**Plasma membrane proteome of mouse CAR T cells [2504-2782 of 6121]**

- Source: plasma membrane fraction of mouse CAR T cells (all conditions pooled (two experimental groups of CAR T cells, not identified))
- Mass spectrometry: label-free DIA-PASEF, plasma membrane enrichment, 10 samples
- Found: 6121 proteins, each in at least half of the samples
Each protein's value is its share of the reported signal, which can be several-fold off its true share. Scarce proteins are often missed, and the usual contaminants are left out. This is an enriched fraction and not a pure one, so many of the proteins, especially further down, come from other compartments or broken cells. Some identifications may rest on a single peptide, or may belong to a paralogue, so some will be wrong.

2504. FERM domain-containing protein 8 (Frmd8)	35 ppm
2505. Ubiquitin-conjugating enzyme E2 R2 (Ube2r2)	35 ppm
2506. Coiled-coil-helix-coiled-coil-helix domain-containing protein 2 (Chchd2)	35 ppm
2507. T-cell receptor-associated transmembrane adapter 1 (Trat1)	35 ppm
2508. WD repeat-containing protein 75 (Wdr75)	35 ppm
2509. SNW domain-containing protein 1 (Snw1)	35 ppm
2510. Large ribosomal subunit protein bL17m (Mrpl17)	35 ppm
2511. Sphingomyelin phosphodiesterase 4 (Smpd4)	35 ppm
2512. Cartilage-associated protein (Crtap)	35 ppm
2513. Anaphase-promoting complex subunit 1 (Anapc1)	35 ppm
2514. Angiopoietin-1 (Angpt1)	35 ppm
2515. P2X purinoceptor 7 (P2rx7)	35 ppm
2516. Negative elongation factor B (Nelfb)	35 ppm
2517. Histone H1.2 (H1-2)	35 ppm
2518. Histone-lysine N-methyltransferase SMYD3 (Smyd3)	35 ppm
2519. Phosphomannomutase 2 (Pmm2)	35 ppm
2520. MICOS complex subunit Mic10 (Micos10)	35 ppm
2521. Ubiquitin-like-conjugating enzyme ATG3 (Atg3)	35 ppm
2522. Oligosaccharyltransferase complex subunit OSTC (Ostc)	35 ppm
2523. Leucine-rich repeat-containing protein 57 (Lrrc57)	35 ppm
2524. Squalene monooxygenase (Sqle)	35 ppm
2525. Mitochondrial import inner membrane translocase subunit Tim22 (Timm22)	35 ppm
2526. Kelch-like protein 25 (Klhl25)	35 ppm
2527. Dual specificity mitogen-activated protein kinase kinase 4 (Map2k4)	35 ppm
2528. Integrator complex subunit 11 (Ints11)	35 ppm
2529. Transmembrane protein 184B (Tmem184b)	35 ppm
2530. AMSH-like protease (Stambpl1)	35 ppm
2531. Ras-related protein Rab-22A (Rab22a)	35 ppm
2532. Xaa-Pro aminopeptidase 1 (Xpnpep1)	35 ppm
2533. ER membrane protein complex subunit 3 (Emc3)	35 ppm
2534. Derlin-1 (Derl1)	35 ppm
2535. Ankyrin repeat domain-containing protein 13A (Ankrd13a)	35 ppm
2536. ADP-ribosylation factor-related protein 1 (Arfrp1)	35 ppm
2537. Septin-6 (Septin6)	34 ppm
2538. Transmembrane protein 209 (Tmem209)	34 ppm
2539. Protein kinase C delta type (Prkcd)	34 ppm
2540. Pre-mRNA-processing factor 6 (Prpf6)	34 ppm
2541. RNA-binding protein 14 (Rbm14)	34 ppm
2542. Transducin beta-like protein 3 (Tbl3)	34 ppm
2543. Pseudouridylate synthase 7 homolog (Pus7)	34 ppm
2544. Small ribosomal subunit protein mS23 (Mrps23)	34 ppm
2545. TATA element modulatory factor (Tmf1)	34 ppm
2546. Mimecan (Ogn)	34 ppm
2547. 1-acylglycerol-3-phosphate O-acyltransferase ABHD5 (Abhd5)	34 ppm
2548. EH domain-containing protein 1 (Ehd1)	34 ppm
2549. Protein YIPF4 (Yipf4)	34 ppm
2550. Centrosomal protein of 152 kDa (Cep152)	34 ppm, seen in 9 of 10
2551. Translation initiation factor eIF2B subunit alpha (Eif2b1)	34 ppm
2552. DNA polymerase epsilon catalytic subunit A (Pole)	34 ppm
2553. Eukaryotic translation initiation factor 3 subunit M (Eif3m)	34 ppm
2554. Ataxin-10 (Atxn10)	34 ppm
2555. Trimethyllysine dioxygenase, mitochondrial (Tmlhe)	34 ppm
2556. Diacylglycerol lipase-beta (Daglb)	34 ppm
2557. FAD synthase (Flad1)	34 ppm
2558. Flap endonuclease 1 (Fen1)	34 ppm
2559. Epiplakin (Eppk1)	34 ppm
2560. Sideroflexin-3 (Sfxn3)	34 ppm
2561. Large ribosomal subunit protein uL23m (Mrpl23)	34 ppm
2562. mRNA-decapping enzyme 1A (Dcp1a)	34 ppm
2563. Tetratricopeptide repeat protein 39B (Ttc39b)	34 ppm
2564. Tubulin beta-3 chain (Tubb3)	34 ppm
2565. (3R)-3-hydroxyacyl-CoA dehydrogenase (Hsd17b8)	34 ppm
2566. Cytoplasmic 60S subunit biogenesis factor ZNF622 (Znf622)	34 ppm
2567. Protein XRP2 (Rp2)	34 ppm
2568. Oxaloacetate tautomerase Fahd2a, mitochondrial (Fahd2a)	34 ppm
2569. Cytoplasmic dynein 1 light intermediate chain 1 (Dync1li1)	34 ppm
2570. Tubulin-specific chaperone E (Tbce)	34 ppm
2571. Lysosomal-associated transmembrane protein 4A (Laptm4a)	34 ppm
2572. E3 ubiquitin-protein ligase HECTD3 (Hectd3)	34 ppm
2573. Malonyl-CoA-acyl carrier protein transacylase, mitochondrial (Mcat)	34 ppm
2574. Immunoglobulin superfamily member 2 (Cd101)	34 ppm, seen in 5 of 10
2575. TBC1 domain family member 1 (Tbc1d1)	34 ppm
2576. Ubiquitin-like protein 3 (Ubl3)	34 ppm
2577. Large ribosomal subunit protein mL40 (Mrpl40)	34 ppm
2578. SH2 domain-containing protein 3C (Sh2d3c)	34 ppm
2579. CUGBP Elav-like family member 2 (Celf2)	34 ppm
2580. Exosome RNA helicase MTR4 (Mtrex)	34 ppm
2581. Serine/threonine-protein phosphatase 2A activator (Ptpa)	34 ppm
2582. 3-oxoacyl-[acyl-carrier-protein] reductase (Cbr4)	34 ppm
2583. C-terminal-binding protein 1 (Ctbp1)	34 ppm
2584. Lymphotactin (Xcl1)	34 ppm
2585. Interleukin-12 subunit beta (Il12b)	34 ppm
2586. Regulator of chromosome condensation (Rcc1)	33 ppm
2587. Tyrosine-protein kinase JAK2 (Jak2)	33 ppm
2588. Serine hydroxymethyltransferase, cytosolic (Shmt1)	33 ppm
2589. 6-phosphofructo-2-kinase/fructose-2,6-bisphosphatase 1 (Pfkfb1)	33 ppm
2590. Casein kinase II subunit alpha' (Csnk2a2)	33 ppm
2591. Zinc finger matrin-type protein 2 (Zmat2)	33 ppm, seen in 9 of 10
2592. LanC-like protein 2 (Lancl2)	33 ppm
2593. Carnitine O-palmitoyltransferase 1, liver isoform (Cpt1a)	33 ppm
2594. Small ribosomal subunit protein eS24 (Rps24)	33 ppm
2595. TM2 domain-containing protein 3 (Tm2d3)	33 ppm
2596. Sodium- and chloride-dependent glycine transporter 1 (Slc6a9)	33 ppm
2597. A-kinase anchor protein 13 (Akap13)	33 ppm
2598. Pecanex-like protein 3 (Pcnx3)	33 ppm
2599. Mini-chromosome maintenance complex-binding protein (Mcmbp)	33 ppm
2600. Transmembrane protein 168 (Tmem168)	33 ppm
2601. Myelin basic protein (Mbp)	33 ppm
2602. Ankyrin and armadillo repeat-containing protein (Ankar)	33 ppm
2603. T-cell immunoreceptor with Ig and ITIM domains (Tigit)	33 ppm
2604. Nck-associated protein 1-like (Nckap1l)	33 ppm
2605. H/ACA ribonucleoprotein complex subunit 2 (Nhp2)	33 ppm
2606. Proteasome subunit alpha type-3 (Psma3)	33 ppm
2607. E3 ubiquitin-protein ligase CBL (Cbl)	33 ppm
2608. Xyloside xylosyltransferase 1 (Xxylt1)	33 ppm
2609. Probable G-protein coupled receptor 132 (Gpr132)	33 ppm
2610. Complex I assembly factor TIMMDC1, mitochondrial (Timmdc1)	33 ppm
2611. Sigma intracellular receptor 2 (Tmem97)	33 ppm
2612. NADPH-dependent 3-demethoxyubiquinone 3-hydroxylase, mitochondrial (Coq7)	33 ppm
2613. Signal transducer and transcription activator 6 (Stat6)	33 ppm
2614. STARD3 N-terminal-like protein (Stard3nl)	33 ppm
2615. Vacuolar protein sorting-associated protein VTA1 homolog (Vta1)	33 ppm
2616. RNA-binding protein 4 (Rbm4)	33 ppm
2617. Vacuolar protein sorting-associated protein 45 (Vps45)	33 ppm
2618. Luc7-like protein 3 (Luc7l3)	33 ppm
2619. Keratinocyte-associated transmembrane protein 2 (Kct2)	33 ppm
2620. Xaa-Pro aminopeptidase 3 (Xpnpep3)	33 ppm
2621. Tyrosine-protein kinase Fgr (Fgr)	33 ppm
2622. Anaphase-promoting complex subunit 4 (Anapc4)	33 ppm
2623. Tetraspanin-14 (Tspan14)	33 ppm
2624. mRNA export factor (Rae1)	33 ppm
2625. Growth hormone-inducible transmembrane protein (Ghitm)	32 ppm
2626. [Pyruvate dehydrogenase [acetyl-transferring]]-phosphatase 1, mitochondrial (Pdp1)	32 ppm
2627. NADH dehydrogenase [ubiquinone] 1 alpha subcomplex subunit 8 (Ndufa8)	32 ppm
2628. Ubiquitin-like protein NEDD8 (Nedd8)	32 ppm
2629. Heat shock 70 kDa protein 1B (Hspa1b/Hspa1a)	32 ppm
2630. Osteopontin (Spp1)	32 ppm
2631. Protein MGARP (Mgarp)	32 ppm
2632. Sorting and assembly machinery component 50 homolog (Samm50)	32 ppm
2633. ATP synthase mitochondrial F1 complex assembly factor 1 (Atpaf1)	32 ppm
2634. Tyrosine-protein phosphatase non-receptor type 23 (Ptpn23)	32 ppm
2635. Lysine-specific demethylase 3B (Kdm3b)	32 ppm
2636. Activating signal cointegrator 1 complex subunit 3 (Ascc3)	32 ppm
2637. 2',5'-phosphodiesterase 12 (Pde12)	32 ppm
2638. Eukaryotic translation initiation factor 1A (Eif1a)	32 ppm
2639. Reticulophagy regulator 1 (Retreg1)	32 ppm
2640. SCY1-like protein 2 (Scyl2)	32 ppm
2641. Lactoylglutathione lyase (Glo1)	32 ppm
2642. LIM domain-containing protein 2 (Limd2)	32 ppm
2643. Iron-sulfur cluster assembly 2 homolog, mitochondrial (Isca2)	32 ppm
2644. Synaptotagmin-like protein 2 (Sytl2)	32 ppm
2645. Phosphorylated adapter RNA export protein (Phax)	32 ppm
2646. Type II inositol 1,4,5-trisphosphate 5-phosphatase (Inpp5b)	32 ppm
2647. Core-binding factor subunit beta (Cbfb)	32 ppm
2648. RUN and FYVE domain-containing protein 1 (Rufy1)	32 ppm
2649. Napsin-A (Napsa)	32 ppm, seen in 8 of 10
2650. Ubiquitin carboxyl-terminal hydrolase 47 (Usp47)	32 ppm
2651. Large ribosomal subunit protein eL32 (Rpl32)	32 ppm
2652. Cap-specific mRNA (nucleoside-2'-O-)-methyltransferase 1 (Cmtr1)	32 ppm
2653. Diablo IAP-binding mitochondrial protein (Diablo)	32 ppm
2654. Trafficking protein particle complex subunit 4 (Trappc4)	32 ppm
2655. Nuclear mitotic apparatus protein 1 (Numa1)	32 ppm
2656. AP-4 complex accessory subunit RUSC1 (Rusc1)	32 ppm
2657. Cysteine and glycine-rich protein 1 (Csrp1)	32 ppm
2658. Tumor necrosis factor receptor type 1-associated DEATH domain protein (Tradd)	32 ppm
2659. Coiled-coil domain-containing protein 134 (Ccdc134)	32 ppm
2660. Transcription elongation factor SPT6 (Supt6h)	32 ppm
2661. H/ACA ribonucleoprotein complex subunit DKC1 (Dkc1)	32 ppm
2662. U6 snRNA-associated Sm-like protein LSm6 (Lsm6)	32 ppm
2663. Fibronectin (Fn1)	32 ppm
2664. Brefeldin A-inhibited guanine nucleotide-exchange protein 2 (Arfgef2)	32 ppm
2665. Glycerol-3-phosphate acyltransferase 4 (Gpat4)	32 ppm
2666. Heterogeneous nuclear ribonucleoprotein A0 (Hnrnpa0)	32 ppm
2667. GDP-fucose transporter 1 (Slc35c1)	32 ppm
2668. Epidermal growth factor receptor substrate 15 (Eps15)	32 ppm
2669. Kinesin-like protein KIF21B (Kif21b)	32 ppm
2670. Pterin-4-alpha-carbinolamine dehydratase 2 (Pcbd2)	32 ppm
2671. Prostaglandin reductase 2 (Ptgr2)	32 ppm
2672. Cytochrome b (Mt-Cyb)	32 ppm
2673. Hepatoma-derived growth factor-related protein 2 (Hdgfl2)	32 ppm
2674. sn-1-specific diacylglycerol lipase ABHD11 (Abhd11)	32 ppm
2675. Telomerase RNA component interacting RNase (Trir)	32 ppm
2676. Receptor-binding cancer antigen expressed on SiSo cells (Ebag9)	32 ppm
2677. Rab3 GTPase-activating protein non-catalytic subunit (Rab3gap2)	32 ppm
2678. Importin-11 (Ipo11)	32 ppm
2679. NADH dehydrogenase [ubiquinone] 1 beta subcomplex subunit 3 (Ndufb3)	32 ppm
2680. MICOS complex subunit Mic27 (Apool)	32 ppm
2681. Low molecular weight phosphotyrosine protein phosphatase (Acp1)	31 ppm, seen in 9 of 10
2682. RNA transcription, translation and transport factor protein (RTRAF)	31 ppm
2683. Palmitoyltransferase ZDHHC21 (Zdhhc21)	31 ppm
2684. DNA helicase B (Helb)	31 ppm
2685. Probable ATP-dependent RNA helicase DDX49 (Ddx49)	31 ppm
2686. CST complex subunit CTC1 (Ctc1)	31 ppm
2687. Proteasome subunit beta type-5 (Psmb5)	31 ppm, seen in 9 of 10
2688. Integrator complex subunit 7 (Ints7)	31 ppm
2689. Glutamyl-tRNA(Gln) amidotransferase subunit B, mitochondrial (Gatb)	31 ppm
2690. Heparan-alpha-glucosaminide N-acetyltransferase (Hgsnat)	31 ppm
2691. Guanine nucleotide-binding protein-like 3-like protein (Gnl3l)	31 ppm
2692. Misshapen-like kinase 1 (Mink1)	31 ppm
2693. E3 ubiquitin-protein ligase UBR1 (Ubr1)	31 ppm
2694. Proline-, glutamic acid- and leucine-rich protein 1 (Pelp1)	31 ppm
2695. Glutathione peroxidase 3 (Gpx3)	31 ppm
2696. 55 kDa erythrocyte membrane protein (Mpp1)	31 ppm
2697. Dolichol-phosphate mannosyltransferase subunit 3 (Dpm3)	31 ppm
2698. Aflatoxin B1 aldehyde reductase member 2 (Akr7a2)	31 ppm
2699. Sec1 family domain-containing protein 2 (Scfd2)	31 ppm
2700. Haloacid dehalogenase-like hydrolase domain-containing protein 3 (Hdhd3)	31 ppm
2701. FYN-binding protein 1 (Fyb1)	31 ppm
2702. Tyrosine-protein phosphatase non-receptor type 3 (Ptpn3)	31 ppm
2703. Zinc finger protein 106 (Znf106)	31 ppm
2704. Palmitoyltransferase ZDHHC18 (Zdhhc18)	31 ppm
2705. Palmitoyl-protein thioesterase ABHD10, mitochondrial (Abhd10)	31 ppm
2706. Serine/threonine-protein kinase 4 (Stk4)	31 ppm
2707. Calcium homeostasis modulator protein 2 (Calhm2)	31 ppm
2708. Mitochondrial glutamate carrier 1 (Slc25a22)	31 ppm
2709. MICOS complex subunit Mic19 (Chchd3)	31 ppm
2710. rRNA 2'-O-methyltransferase fibrillarin (Fbl)	31 ppm
2711. Non-lysosomal glucosylceramidase (Gba2)	31 ppm
2712. TBC1 domain family member 15 (Tbc1d15)	31 ppm
2713. Thymidylate kinase (Dtymk)	31 ppm
2714. GrpE protein homolog 2, mitochondrial (Grpel2)	31 ppm
2715. Pyrroline-5-carboxylate reductase 1, mitochondrial (Pycr1)	31 ppm
2716. Major facilitator superfamily domain-containing protein 10 (Mfsd10)	31 ppm
2717. Ubiquitin carboxyl-terminal hydrolase 25 (Usp25)	31 ppm
2718. Sorting nexin-9 (Snx9)	31 ppm
2719. 5'-AMP-activated protein kinase subunit beta-1 (Prkab1)	31 ppm
2720. Coagulation factor XIII A chain (F13a1)	31 ppm
2721. Integrator complex subunit 9 (Ints9)	31 ppm
2722. 26S proteasome regulatory subunit 6B (Psmc4)	31 ppm
2723. ATPase family AAA domain-containing protein 2 (Atad2)	31 ppm
2724. Low-density lipoprotein receptor-related protein 12 (Lrp12)	31 ppm
2725. Palmitoyltransferase ZDHHC14 (Zdhhc14)	31 ppm
2726. Ubiquitin-like modifier-activating enzyme ATG7 (Atg7)	31 ppm
2727. Docking protein 1 (Dok1)	31 ppm
2728. Transcriptional activator protein Pur-alpha (Pura)	31 ppm
2729. Osteoclast-stimulating factor 1 (Ostf1)	31 ppm
2730. Gasdermin-D (Gsdmd)	31 ppm
2731. Leucine-rich repeat and calponin homology domain-containing protein 1 (Lrch1)	31 ppm
2732. Histone-arginine methyltransferase CARM1 (Carm1)	31 ppm
2733. Serine/threonine-protein phosphatase PGAM5, mitochondrial (Pgam5)	31 ppm
2734. NADH dehydrogenase [ubiquinone] 1 beta subcomplex subunit 11, mitochondrial (Ndufb11)	31 ppm
2735. Transcriptional regulator ATRX (Atrx)	31 ppm
2736. PCNA-associated factor (Pclaf)	31 ppm
2737. Threonine--tRNA ligase 1, cytoplasmic (Tars1)	31 ppm
2738. Tropomyosin beta chain (Tpm2)	31 ppm
2739. Phosphatidylinositol-3-phosphate phosphatase MTMR1 (Mtmr1)	31 ppm
2740. Serine protease inhibitor A3F (Serpina3f)	31 ppm
2741. Uncharacterized protein KIAA1143 homolog (Q8K039)	31 ppm
2742. Killer cell lectin-like receptor subfamily G member 1 (Klrg1)	31 ppm, seen in 5 of 10
2743. S-adenosylhomocysteine hydrolase-like protein 1 (Ahcyl1)	31 ppm
2744. Acyl-CoA:lysophosphatidylglycerol acyltransferase 1 (Lpgat1)	31 ppm
2745. Bombesin receptor-activated protein C6orf89 homolog (Q99KU6)	31 ppm
2746. Serine beta-lactamase-like protein LACTB, mitochondrial (Lactb)	31 ppm
2747. Developmentally-regulated GTP-binding protein 2 (Drg2)	30 ppm
2748. Chromodomain-helicase-DNA-binding protein 1 (Chd1)	30 ppm
2749. Hyccin (Hycc1)	30 ppm
2750. Microtubule-associated protein 1 light chain 3 beta (Map1lc3b)	30 ppm
2751. Mitochondrial potassium channel (Ccdc51)	30 ppm
2752. Hypermethylated in cancer 2 protein (Hic2)	30 ppm
2753. C-C chemokine receptor type 5 (Ccr5)	30 ppm
2754. Ankyrin repeat domain-containing protein 46 (Ankrd46)	30 ppm, seen in 9 of 10
2755. Inorganic pyrophosphatase (Ppa1)	30 ppm
2756. GTP-binding protein 1 (Gtpbp1)	30 ppm
2757. CD151 antigen (Cd151)	30 ppm
2758. Small nuclear ribonucleoprotein Sm D1 (Snrpd1)	30 ppm
2759. Clustered mitochondria protein homolog (Cluh)	30 ppm
2760. 2-oxoisovalerate dehydrogenase subunit alpha, mitochondrial (Bckdha)	30 ppm
2761. BRCA2 and CDKN1A-interacting protein (Bccip)	30 ppm
2762. Killer cell lectin-like receptor 7 (Klra7)	30 ppm, seen in 5 of 10
2763. Trafficking protein particle complex subunit 13 (Trappc13)	30 ppm
2764. Nuclear valosin-containing protein-like (Nvl)	30 ppm
2765. Inverted formin-2 (Inf2)	30 ppm
2766. Nucleoside diphosphate kinase, mitochondrial (Nme4)	30 ppm
2767. Histone chaperone ASF1A (Asf1a)	30 ppm
2768. Glyoxalase domain-containing protein 4 (Glod4)	30 ppm
2769. Granzyme D (Gzmd)	30 ppm
2770. Cyclin-dependent kinase 5 (Cdk5)	30 ppm
2771. Alpha/beta hydrolase domain-containing protein 17A (Abhd17a)	30 ppm
2772. Semaphorin-4F (Sema4f)	30 ppm, seen in 7 of 10
2773. Aspartate aminotransferase, cytoplasmic (Got1)	30 ppm
2774. Histidine--tRNA ligase, mitochondrial (Hars2)	30 ppm
2775. Sarcolemmal membrane-associated protein (Slmap)	30 ppm
2776. Host cell factor 1 (Hcfc1)	30 ppm
2777. Deaminated glutathione amidase (Nit1)	30 ppm
2778. Programmed cell death protein 4 (Pdcd4)	30 ppm
2779. Zinc finger CCHC domain-containing protein 10 (Zcchc10)	30 ppm, seen in 8 of 10
2780. Normal mucosa of esophagus-specific gene 1 protein (Nmes1)	30 ppm
2781. PDZ and LIM domain protein 1 (Pdlim1)	30 ppm
2782. Heterochromatin protein 1-binding protein 3 (Hp1bp3)	30 ppm